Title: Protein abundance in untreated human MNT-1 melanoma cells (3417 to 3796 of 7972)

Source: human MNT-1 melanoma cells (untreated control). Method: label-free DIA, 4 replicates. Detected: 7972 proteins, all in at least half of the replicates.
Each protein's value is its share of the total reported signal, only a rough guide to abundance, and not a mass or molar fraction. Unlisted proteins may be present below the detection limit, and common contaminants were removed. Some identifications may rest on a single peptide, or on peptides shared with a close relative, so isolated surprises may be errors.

- RPF1; 29 ppm
- ASPH; 29 ppm
- EPN1; 29 ppm
- AMACR; 29 ppm
- DIAPH2; 29 ppm
- GMDS; 29 ppm
- SLC44A1; 29 ppm
- CLCN6; 29 ppm
- LAMTOR2; 29 ppm
- GTF2A2; 29 ppm
- SLC11A2; 29 ppm
- ATAD3B; 29 ppm
- CHAMP1; 29 ppm
- TRAPPC2/TRAPPC2B; 29 ppm
- ATXN2; 29 ppm
- SLFN5; 29 ppm
- GPM6B; 29 ppm
- SLC25A36; 29 ppm
- NOL11; 29 ppm
- PARL; 29 ppm
- EPB41L1; 29 ppm
- MTOR; 29 ppm
- CUL5; 29 ppm
- SAMHD1; 29 ppm
- NEMF; 29 ppm
- SLTM; 29 ppm
- ABCC5; 29 ppm
- POP1; 29 ppm
- GTF3C2; 29 ppm
- CHAF1A; 29 ppm
- TMTC3; 29 ppm
- STARD10; 29 ppm
- IKBKG; 29 ppm
- DERA; 29 ppm
- PPP3R1; 29 ppm
- APH1A; 29 ppm
- NRBF2; 29 ppm
- FIP1L1; 29 ppm
- PI4KB; 29 ppm
- PITHD1; 29 ppm
- GOLGA1; 29 ppm
- MARK1; 29 ppm
- CHMP4A; 28 ppm
- POLDIP3; 28 ppm
- DHX57; 28 ppm
- THOC5; 28 ppm
- ABHD12; 28 ppm
- NOSIP; 28 ppm
- NUP35; 28 ppm
- LAGE3; 28 ppm
- NDC1; 28 ppm
- SCML2; 28 ppm
- COMMD8; 28 ppm
- INPP1; 28 ppm
- ELMO2; 28 ppm
- COG8; 28 ppm
- CCS; 28 ppm
- ALDH6A1; 28 ppm
- TNFAIP3; 28 ppm
- PHYH; 28 ppm
- TMUB2; 28 ppm
- SLC38A7; 28 ppm
- ZNF665; 28 ppm
- RWDD1; 28 ppm
- POP7; 28 ppm
- SSH3; 28 ppm
- MYO1E; 28 ppm
- UQCC2; 28 ppm
- SUMO1; 28 ppm
- DNTTIP2; 28 ppm
- PCM1; 28 ppm
- CXorf38; 28 ppm
- TAMM41; 28 ppm
- KCMF1; 28 ppm
- FNBP4; 28 ppm
- TSC2; 28 ppm
- ARFIP2; 28 ppm
- PPP2R2D; 28 ppm
- TEX10; 28 ppm
- IREB2; 28 ppm
- NOP53; 28 ppm
- PPIG; 28 ppm
- COPRS; 28 ppm
- EPDR1; 28 ppm
- NOM1; 28 ppm
- GOLGA2; 28 ppm
- HSPA2; 28 ppm
- NOP9; 28 ppm
- YPEL5; 28 ppm
- TEAD1; 28 ppm
- INTS3; 28 ppm
- GALT; 28 ppm
- SPG7; 28 ppm
- B4GALT1; 28 ppm
- ASRGL1; 28 ppm
- RNF213; 28 ppm
- GNPDA2; 28 ppm
- GNG4; 28 ppm
- TMED1; 28 ppm
- BRCC3; 28 ppm
- VPS26C; 28 ppm
- ACOX1; 28 ppm
- TNS1; 28 ppm
- CDCA8; 28 ppm
- RBBP5; 28 ppm
- TXNL4A; 28 ppm
- SLC7A6; 28 ppm
- BRI3BP; 28 ppm
- ABT1; 28 ppm
- FGD4; 28 ppm
- COLGALT2; 28 ppm
- CD99L2; 28 ppm
- NDUFAF7; 27 ppm
- EIF4G3; 27 ppm
- TAF15; 27 ppm
- WDR74; 27 ppm
- ITPK1; 27 ppm
- ELAC2; 27 ppm
- LARP4B; 27 ppm
- RNF14; 27 ppm
- MT-ND6; 27 ppm
- LGALS8; 27 ppm
- ETNK1; 27 ppm
- FAM3C; 27 ppm
- ELMOD2; 27 ppm
- FHL3; 27 ppm
- HOMER3; 27 ppm
- PDK4; 27 ppm
- CDC42SE2; 27 ppm
- RRP7A; 27 ppm
- NLE1; 27 ppm
- MPHOSPH10; 27 ppm
- DNPH1; 27 ppm
- C9orf40; 27 ppm
- PTK2; 27 ppm
- MICOS10; 27 ppm
- MCU; 27 ppm
- CAV1; 27 ppm
- LLGL1; 27 ppm
- LPCAT3; 27 ppm
- KDELR1; 27 ppm
- MSRA; 27 ppm
- UBP1; 27 ppm
- PLK1; 27 ppm
- EOGT; 27 ppm
- CAMK2G; 27 ppm
- PI4KA; 27 ppm
- PARG; 27 ppm
- VPS50; 27 ppm
- YTHDF1; 27 ppm
- ENDOG; 27 ppm
- TFB1M; 27 ppm
- RUNX1; 27 ppm
- POLR1F; 27 ppm
- MYL6B; 27 ppm
- CRLF3; 27 ppm
- THOC1; 27 ppm
- RUFY2; 27 ppm
- DCK; 27 ppm
- MED8; 27 ppm
- FAU; 27 ppm
- AQR; 27 ppm
- POLA2; 27 ppm
- UBE2T; 27 ppm
- LARP7; 27 ppm
- VTI1B; 27 ppm
- TOE1; 27 ppm
- ZMYM3; 27 ppm
- GET1; 27 ppm
- ATG9A; 27 ppm
- LPCAT1; 27 ppm
- ARL5B; 27 ppm
- DNAAF10; 27 ppm
- HMCES; 27 ppm
- CA8; 27 ppm
- SRPK1; 27 ppm
- POLR1B; 27 ppm
- PKN1; 27 ppm
- PNKP; 27 ppm
- OTUD6B; 27 ppm
- CLN6; 27 ppm
- ATM; 27 ppm
- POLR2J; 27 ppm
- DMXL1; 27 ppm
- PIP5K1A; 26 ppm
- WRN; 26 ppm
- ATF7IP; 26 ppm
- NCDN; 26 ppm
- MT2A/MT1E/MT1G/…; 26 ppm
- TXNDC15; 26 ppm
- PLEKHF2; 26 ppm
- PAPSS1; 26 ppm
- TIA1; 26 ppm
- NCBP3; 26 ppm
- ATP7A; 26 ppm
- MFSD1; 26 ppm
- AKAP8L; 26 ppm
- NEK7; 26 ppm
- AAK1; 26 ppm
- KYAT3; 26 ppm
- RASA1; 26 ppm
- MACF1; 26 ppm
- BRD2; 26 ppm
- SPG11; 26 ppm
- NTPCR; 26 ppm
- XPNPEP3; 26 ppm
- TRAPPC1; 26 ppm
- CFDP1; 26 ppm
- SMARCE1; 26 ppm
- NUP58; 26 ppm
- SEL1L; 26 ppm
- APBA2; 26 ppm
- VCPIP1; 26 ppm
- WDR44; 26 ppm
- RBM42; 26 ppm
- RAMAC; 26 ppm
- DNAAF5; 26 ppm
- EXOSC9; 26 ppm
- LRP8; 26 ppm
- TOX4; 26 ppm
- RPP38; 26 ppm
- CBX8; 26 ppm
- PPP4R2; 26 ppm
- NFIX; 26 ppm
- EXOC8; 26 ppm
- DSTYK; 26 ppm
- COPS7A; 26 ppm
- DHRS7B; 26 ppm
- MIPEP; 26 ppm
- PALLD; 26 ppm
- MALT1; 26 ppm
- PEDS1; 26 ppm
- ANAPC7; 26 ppm
- TBC1D24; 26 ppm
- ATN1; 26 ppm
- ARHGAP8; 26 ppm
- AKAP8; 26 ppm
- MTA1; 26 ppm
- NFYB; 26 ppm
- SYMPK; 26 ppm
- RIPK1; 26 ppm
- PTPRS; 26 ppm
- SLC30A1; 26 ppm
- SESTD1; 26 ppm
- CMTM3; 26 ppm
- TRADD; 26 ppm
- STAM2; 26 ppm
- ACSF3; 26 ppm
- UBA6; 26 ppm
- DHX33; 26 ppm
- ENDOD1; 26 ppm
- SELENOO; 26 ppm
- YTHDC2; 26 ppm
- COA1; 26 ppm
- DDX50; 26 ppm
- KRI1; 26 ppm
- KCTD10; 26 ppm
- RALBP1; 26 ppm
- TMEM41A; 26 ppm
- CALCOCO2; 26 ppm
- RMND1; 26 ppm
- XPO4; 26 ppm
- INCENP; 25 ppm
- MRPL28; 25 ppm
- CHTOP; 25 ppm
- AARS2; 25 ppm
- HDAC6; 25 ppm
- QPCTL; 25 ppm
- FBXO7; 25 ppm
- STAG1; 25 ppm
- MRM1; 25 ppm
- IPO11; 25 ppm
- SEC24B; 25 ppm
- YRDC; 25 ppm
- SLC25A15; 25 ppm
- ARRB1; 25 ppm
- PPM1H; 25 ppm
- EXOC2; 25 ppm
- KIF4A; 25 ppm
- ERAP2; 25 ppm
- EIF2AK4; 25 ppm
- ATP2C1; 25 ppm
- UQCC6; 25 ppm
- AKT1S1; 25 ppm
- SLC35A2; 25 ppm
- TTPAL; 25 ppm
- NT5C2; 25 ppm
- NMT2; 25 ppm
- GLRX; 25 ppm
- URB2; 25 ppm
- VASP; 25 ppm
- CCZ1B/CCZ1; 25 ppm
- XRCC4; 25 ppm
- KIF13B; 25 ppm
- TSEN34; 25 ppm
- SNCB; 25 ppm
- CDC27; 25 ppm
- FANCD2; 25 ppm
- MCAT; 25 ppm
- MAPKAPK3; 25 ppm
- CIT; 25 ppm
- TMEM237; 25 ppm
- MT-ND4; 25 ppm
- P4HA2; 25 ppm
- DOCK1; 25 ppm
- BET1L; 25 ppm
- NXT1; 25 ppm
- PEX3; 25 ppm
- ASF1A; 25 ppm
- REPS1; 25 ppm
- WARS2; 25 ppm
- USP11; 25 ppm
- WDR46; 25 ppm
- SNF8; 25 ppm
- LRBA; 25 ppm
- PAG1; 25 ppm
- POLR2A; 25 ppm
- NDUFAF5; 25 ppm
- RFT1; 25 ppm
- SPARC; 25 ppm
- RRM2B; 25 ppm
- RPL36A/RPL36AL; 25 ppm
- CCNB1; 25 ppm
- RNASEH2C; 25 ppm
- SIRT2; 25 ppm
- UBE4B; 25 ppm
- ANAPC2; 25 ppm
- NAV2; 25 ppm
- CCDC9; 25 ppm
- FIBP; 25 ppm
- SELENOF; 25 ppm
- ZC3H7B; 25 ppm
- POM121C; 25 ppm
- NTAN1; 25 ppm
- UBE2B; 25 ppm
- FAM174A; 25 ppm
- DNAJC25; 25 ppm
- FMC1; 25 ppm
- ACBD6; 25 ppm
- ARHGAP35; 25 ppm
- PARD6B; 25 ppm
- MYO6; 25 ppm
- SUPT4H1; 25 ppm
- NAGA; 25 ppm
- DHPS; 25 ppm
- PANX1; 25 ppm
- PAK1IP1; 25 ppm
- UAP1; 25 ppm
- DHX8; 25 ppm
- NKIRAS1; 25 ppm
- GPRC5B; 24 ppm
- KAT7; 24 ppm
- DDX56; 24 ppm
- MPG; 24 ppm
- YTHDF2; 24 ppm
- SCO2; 24 ppm
- JADE2; 24 ppm
- HPS4; 24 ppm
- RAB23; 24 ppm
- CERT1; 24 ppm
- MLYCD; 24 ppm
- PATZ1; 24 ppm
- TMEM65; 24 ppm
- TTL; 24 ppm
- MZT2A; 24 ppm
- DNAJC30; 24 ppm
- REPS2; 24 ppm
- POLD2; 24 ppm
- LEMD3; 24 ppm
- CRYZL1; 24 ppm
- PPP6R2; 24 ppm
- ZW10; 24 ppm
- PTCD1; 24 ppm
- ASCC3; 24 ppm
- RPP14; 24 ppm
- FASTKD5; 24 ppm
- ALG6; 24 ppm
- TUSC3; 24 ppm
- PIGO; 24 ppm
- GNPTG; 24 ppm